PSMA1 (Proteasome subunit alpha type), Canis lupus

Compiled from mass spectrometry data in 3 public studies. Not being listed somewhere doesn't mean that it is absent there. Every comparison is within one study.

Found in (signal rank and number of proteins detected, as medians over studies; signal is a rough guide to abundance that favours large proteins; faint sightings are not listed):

• mammary tumor | #220 of 2000 (1 study)

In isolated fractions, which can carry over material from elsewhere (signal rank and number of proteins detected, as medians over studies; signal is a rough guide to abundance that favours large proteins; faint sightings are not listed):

• duodenum, mucus | #360 of 3300 (1 study)
• dog uterine stromal cells, extracellular vesicles | #310 of 2200 (1 study)
• jejunum, mucus | #430 of 3500 (1 study)
• ileum, mucus | #410 of 3100 (1 study)
• distal colon, mucus | #510 of 3600 (1 study)
• cecum, mucus | #460 of 2700 (1 study)
• proximal colon, mucus | #510 of 3200 (1 study)